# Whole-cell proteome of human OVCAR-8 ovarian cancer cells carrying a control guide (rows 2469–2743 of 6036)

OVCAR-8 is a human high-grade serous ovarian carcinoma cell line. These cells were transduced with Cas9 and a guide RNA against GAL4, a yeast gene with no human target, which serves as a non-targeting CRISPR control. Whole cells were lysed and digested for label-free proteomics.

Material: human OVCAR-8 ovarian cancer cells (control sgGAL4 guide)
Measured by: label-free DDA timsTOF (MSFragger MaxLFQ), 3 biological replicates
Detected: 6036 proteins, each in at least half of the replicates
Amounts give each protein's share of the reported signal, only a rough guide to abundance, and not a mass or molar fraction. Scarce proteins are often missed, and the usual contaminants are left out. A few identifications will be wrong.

2469. MZT2B [Q6NZ67]	78 ppm
2470. OPA1 [O60313]	78 ppm
2471. UHRF1 [Q96T88]	78 ppm
2472. AUP1 [Q9Y679]	77 ppm
2473. MCFD2 [Q8NI22]	77 ppm
2474. AFG2A [Q8NB90]	77 ppm
2475. DICER1 [Q9UPY3]	77 ppm
2476. PIGK [Q92643]	77 ppm
2477. NUP107 [P57740]	77 ppm
2478. SELENOH [Q8IZQ5]	77 ppm
2479. ARHGAP29 [Q52LW3]	77 ppm
2480. MRPS25 [P82663]	77 ppm
2481. MOCS2 [O96007]	77 ppm
2482. CLGN [O14967]	77 ppm
2483. HAUS3 [Q68CZ6]	77 ppm
2484. DAP3 [P51398]	77 ppm
2485. AMBRA1 [Q9C0C7]	77 ppm
2486. GLYR1 [Q49A26]	77 ppm
2487. RBM26 [Q5T8P6]	77 ppm
2488. PPP1R8 [Q12972]	77 ppm
2489. SETD3 [Q86TU7]	77 ppm
2490. ARMC6 [Q6NXE6]	77 ppm
2491. SPAST [Q9UBP0]	77 ppm
2492. SMARCA1 [P28370]	77 ppm
2493. YIPF5 [Q969M3]	77 ppm
2494. FMNL1 [O95466]	77 ppm
2495. ADRM1 [Q16186]	77 ppm
2496. UBE2G1 [P62253]	77 ppm
2497. AATF [Q9NY61]	77 ppm
2498. WDR6 [Q9NNW5]	77 ppm
2499. UBE2A [P49459]	77 ppm
2500. MRPL39 [Q9NYK5]	77 ppm
2501. FAM114A2 [Q9NRY5]	76 ppm
2502. EIF2B5 [Q13144]	76 ppm
2503. LSM3 [P62310]	76 ppm
2504. LRRC40 [Q9H9A6]	76 ppm
2505. SUPT5H [O00267]	76 ppm
2506. EXOSC4 [Q9NPD3]	76 ppm
2507. KMT2D [O14686]	76 ppm
2508. MAGED2 [Q9UNF1]	76 ppm
2509. SSU72 [Q9NP77]	76 ppm
2510. CLPTM1 [O96005]	76 ppm
2511. TBC1D15 [Q8TC07]	76 ppm
2512. NDUFB8 [O95169]	76 ppm
2513. DDX42 [Q86XP3]	76 ppm
2514. SCO2 [O43819]	76 ppm
2515. PTPN6 [P29350]	76 ppm
2516. TIMM8A [O60220]	76 ppm
2517. EPS15L1 [Q9UBC2]	76 ppm
2518. LRRFIP2 [Q9Y608]	76 ppm
2519. GINS1 [Q14691]	76 ppm
2520. SDAD1 [Q9NVU7]	76 ppm
2521. VPS4B [O75351]	76 ppm
2522. SEC23B [Q15437]	76 ppm
2523. U2SURP [O15042]	76 ppm
2524. SRSF6 [Q13247]	76 ppm
2525. WASF2 [Q9Y6W5]	76 ppm
2526. UGCG [Q16739]	76 ppm
2527. ATAD2 [Q6PL18]	76 ppm
2528. CNOT7 [Q9UIV1]	75 ppm
2529. YTHDC2 [Q9H6S0]	75 ppm
2530. PLCB4 [Q15147]	75 ppm
2531. LRBA [P50851]	75 ppm
2532. BAIAP2 [Q9UQB8]	75 ppm
2533. PTPN23 [Q9H3S7]	75 ppm
2534. GMPR2 [Q9P2T1]	75 ppm
2535. NACC1 [Q96RE7]	75 ppm
2536. MYEF2 [Q9P2K5]	75 ppm
2537. LIG3 [P49916]	75 ppm
2538. RAB32 [Q13637]	75 ppm
2539. CPSF1 [Q10570]	75 ppm
2540. PHF10 [Q8WUB8]	75 ppm
2541. ARHGEF7 [Q14155]	75 ppm
2542. RAD50 [Q92878]	75 ppm
2543. SUMO3 [P55854]	75 ppm
2544. UBE2E2 [Q96LR5]	75 ppm
2545. SPR [P35270]	75 ppm
2546. WDR47 [O94967]	75 ppm
2547. SNAPIN [O95295]	75 ppm
2548. MRPL44 [Q9H9J2]	75 ppm
2549. OSBP [P22059]	75 ppm
2550. ISOC2 [Q96AB3]	75 ppm
2551. GLT8D1 [Q68CQ7]	74 ppm
2552. WBP11 [Q9Y2W2]	74 ppm
2553. CUL5 [Q93034]	74 ppm
2554. WDR12 [Q9GZL7]	74 ppm
2555. UBXN7 [O94888]	74 ppm
2556. MACROH2A2 [Q9P0M6]	74 ppm
2557. NOL6 [Q9H6R4]	74 ppm
2558. GRWD1 [Q9BQ67]	74 ppm
2559. HEXA [P06865]	74 ppm
2560. TSPYL5 [Q86VY4]	74 ppm
2561. CD151 [P48509]	74 ppm
2562. ASF1A [Q9Y294]	74 ppm
2563. CRAT [P43155]	74 ppm
2564. GSTK1 [Q9Y2Q3]	74 ppm
2565. WDR44 [Q5JSH3]	74 ppm
2566. PPIH [O43447]	74 ppm
2567. ISOC1 [Q96CN7]	74 ppm
2568. GCLC [P48506]	74 ppm
2569. LMAN2L [Q9H0V9]	74 ppm
2570. RPS6KA3 [P51812]	74 ppm
2571. UBE2S [Q16763]	74 ppm
2572. SYNE1 [Q8NF91]	74 ppm
2573. ZNF326 [Q5BKZ1]	74 ppm
2574. ATP6V0A4 [Q9HBG4]	74 ppm
2575. NOTCH2 [Q04721]	74 ppm
2576. RAB11FIP5 [Q9BXF6]	74 ppm
2577. AP3B1 [O00203]	74 ppm
2578. MTERF3 [Q96E29]	74 ppm
2579. POLR1A [O95602]	73 ppm
2580. CD9 [P21926]	73 ppm
2581. UCK2 [Q9BZX2]	73 ppm
2582. DCAF1 [Q9Y4B6]	73 ppm
2583. SLC12A4 [Q9UP95]	73 ppm
2584. MFAP1 [P55081]	73 ppm
2585. OVCA2 [Q8WZ82]	73 ppm
2586. SIL1 [Q9H173]	73 ppm
2587. GAA [P10253]	73 ppm
2588. CFAP20 [Q9Y6A4]	73 ppm
2589. HECTD1 [Q9ULT8]	73 ppm
2590. RPF2 [Q9H7B2]	73 ppm
2591. EIF2B4 [Q9UI10]	73 ppm
2592. SMARCE1 [Q969G3]	73 ppm
2593. RBM17 [Q96I25]	73 ppm
2594. SKIC2 [Q15477]	73 ppm
2595. GEMIN4 [P57678]	73 ppm
2596. TAOK1 [Q7L7X3]	73 ppm
2597. RNF114 [Q9Y508]	73 ppm
2598. MYO1B [O43795]	73 ppm
2599. RPP40 [O75818]	73 ppm
2600. THG1L [Q9NWX6]	73 ppm
2601. PTPN12 [Q05209]	73 ppm
2602. PAM16 [Q9Y3D7]	73 ppm
2603. PIP4K2C [Q8TBX8]	73 ppm
2604. CCDC6 [Q16204]	73 ppm
2605. BRD2 [P25440]	73 ppm
2606. TOLLIP [Q9H0E2]	73 ppm
2607. PDXDC1 [Q6P996]	73 ppm
2608. RBM15 [Q96T37]	73 ppm
2609. ATP6V0A1 [Q93050]	73 ppm
2610. LUZP1 [Q86V48]	73 ppm
2611. NHLRC2 [Q8NBF2]	73 ppm
2612. GNL3L [Q9NVN8]	73 ppm
2613. SIN3A [Q96ST3]	72 ppm
2614. PREB [Q9HCU5]	72 ppm
2615. PUS1 [Q9Y606]	72 ppm
2616. PPP4C [P60510]	72 ppm
2617. ACSF2 [Q96CM8]	72 ppm
2618. FAM98A [Q8NCA5]	72 ppm
2619. AMOTL1 [Q8IY63]	72 ppm
2620. ARHGAP17 [Q68EM7]	72 ppm
2621. DEGS1 [O15121]	72 ppm
2622. DDX27 [Q96GQ7]	72 ppm
2623. NAA25 [Q14CX7]	72 ppm
2624. SAMHD1 [Q9Y3Z3]	72 ppm
2625. ILVBL [A1L0T0]	72 ppm
2626. ME2 [P23368]	72 ppm
2627. DHX29 [Q7Z478]	72 ppm
2628. CC2D1B [Q5T0F9]	72 ppm
2629. PALLD [Q8WX93]	72 ppm
2630. EXOSC3 [Q9NQT5]	72 ppm
2631. HLA-B [P01889]	72 ppm
2632. FNTB [P49356]	72 ppm
2633. RHBDD2 [Q6NTF9]	72 ppm, found in 2 of 3
2634. DOCK7 [Q96N67]	72 ppm
2635. P3H3 [Q8IVL6]	72 ppm
2636. TYMP [P19971]	72 ppm
2637. FLAD1 [Q8NFF5]	72 ppm
2638. ESF1 [Q9H501]	72 ppm
2639. SMARCB1 [Q12824]	71 ppm
2640. LIMS1 [P48059]	71 ppm
2641. TEX10 [Q9NXF1]	71 ppm
2642. FTL [P02792]	71 ppm
2643. RCN3 [Q96D15]	71 ppm
2644. MAP3K20 [Q9NYL2]	71 ppm
2645. CCDC43 [Q96MW1]	71 ppm
2646. GPX4 [P36969]	71 ppm
2647. DCP1A [Q9NPI6]	71 ppm
2648. SMIM11 [P58511]	71 ppm
2649. CLPTM1L [Q96KA5]	71 ppm
2650. TTC33 [Q6PID6]	71 ppm
2651. PPP4R1 [Q8TF05]	71 ppm
2652. TUBGCP2 [Q9BSJ2]	71 ppm
2653. AK6 [Q9Y3D8]	71 ppm
2654. AHNAK2 [Q8IVF2]	71 ppm
2655. BAG5 [Q9UL15]	71 ppm
2656. COMMD5 [Q9GZQ3]	71 ppm
2657. NOL9 [Q5SY16]	71 ppm
2658. ARMC1 [Q9NVT9]	71 ppm
2659. SEC23IP [Q9Y6Y8]	71 ppm
2660. NDRG3 [Q9UGV2]	71 ppm
2661. NEFH [P12036]	71 ppm
2662. ATP6AP2 [O75787]	71 ppm
2663. PRPF3 [O43395]	71 ppm
2664. PPP2R1B [P30154]	71 ppm
2665. PAK1IP1 [Q9NWT1]	71 ppm
2666. MYO18A [Q92614]	70 ppm
2667. OSGEP [Q9NPF4]	70 ppm
2668. CAPZA2 [P47755]	70 ppm
2669. RCOR1 [Q9UKL0]	70 ppm
2670. PTCD3 [Q96EY7]	70 ppm
2671. DHRS1 [Q96LJ7]	70 ppm
2672. NTPCR [Q9BSD7]	70 ppm
2673. OPHN1 [O60890]	70 ppm
2674. NUP160 [Q12769]	70 ppm
2675. S100A9 [P06702]	70 ppm
2676. TBCE [Q15813]	70 ppm
2677. ABHD12 [Q8N2K0]	70 ppm
2678. COA7 [Q96BR5]	70 ppm
2679. ZFYVE19 [Q96K21]	70 ppm
2680. BCL2L13 [Q9BXK5]	70 ppm
2681. EED [O75530]	70 ppm
2682. SYNJ2BP [P57105]	70 ppm
2683. POLDIP3 [Q9BY77]	70 ppm
2684. PPP6R2 [O75170]	70 ppm
2685. KRAS [P01116]	70 ppm
2686. SMG6 [Q86US8]	70 ppm
2687. LAMTOR1 [Q6IAA8]	70 ppm
2688. TMA16 [Q96EY4]	70 ppm
2689. ARFGEF2 [Q9Y6D5]	70 ppm
2690. ATP6V1E1 [P36543]	70 ppm
2691. DNAJC17 [Q9NVM6]	70 ppm
2692. NFS1 [Q9Y697]	70 ppm
2693. EP300 [Q09472]	70 ppm
2694. SENP1 [Q9P0U3]	70 ppm
2695. RRAGC [Q9HB90]	70 ppm
2696. USP15 [Q9Y4E8]	70 ppm
2697. IVD [P26440]	70 ppm
2698. PCBP3 [P57721]	70 ppm
2699. PRIM1 [P49642]	70 ppm
2700. CDC42BPB [Q9Y5S2]	70 ppm
2701. WDR3 [Q9UNX4]	70 ppm
2702. AGO2 [Q9UKV8]	70 ppm
2703. UQCC2 [Q9BRT2]	70 ppm
2704. PMM1 [Q92871]	70 ppm
2705. ANKHD1 [Q8IWZ3]	70 ppm
2706. FKBP11 [Q9NYL4]	70 ppm
2707. ANAPC2 [Q9UJX6]	69 ppm
2708. GADD45GIP1 [Q8TAE8]	69 ppm
2709. TATDN1 [Q6P1N9]	69 ppm
2710. DNTTIP2 [Q5QJE6]	69 ppm
2711. PRKAA1 [Q13131]	69 ppm
2712. EZH2 [Q15910]	69 ppm
2713. CEPT1 [Q9Y6K0]	69 ppm
2714. MIER1 [Q8N108]	69 ppm
2715. CHMP1A [Q9HD42]	69 ppm
2716. MPZL1 [O95297]	69 ppm
2717. POGLUT1 [Q8NBL1]	69 ppm
2718. SMC5 [Q8IY18]	69 ppm
2719. SNX15 [Q9NRS6]	69 ppm
2720. ADARB1 [P78563]	69 ppm
2721. CERS2 [Q96G23]	69 ppm
2722. POLD1 [P28340]	69 ppm
2723. GSDMD [P57764]	69 ppm
2724. RCN2 [Q14257]	69 ppm
2725. FAM210A [Q96ND0]	69 ppm
2726. THOC5 [Q13769]	69 ppm
2727. TIMM13 [Q9Y5L4]	69 ppm
2728. MEPCE [Q7L2J0]	69 ppm
2729. PARP2 [Q9UGN5]	69 ppm
2730. ITGAV [P06756]	69 ppm
2731. IFI35 [P80217]	69 ppm
2732. MYO1E [Q12965]	69 ppm
2733. ARHGEF11 [O15085]	69 ppm
2734. SNX8 [Q9Y5X2]	69 ppm
2735. EIF2B3 [Q9NR50]	69 ppm
2736. DDX51 [Q8N8A6]	69 ppm
2737. COG4 [Q9H9E3]	69 ppm
2738. FMR1 [Q06787]	69 ppm
2739. LGALS3BP [Q08380]	68 ppm
2740. TMEM70 [Q9BUB7]	68 ppm
2741. ODR4 [Q5SWX8]	68 ppm
2742. CWC27 [Q6UX04]	68 ppm
2743. SEC63 [Q9UGP8]	68 ppm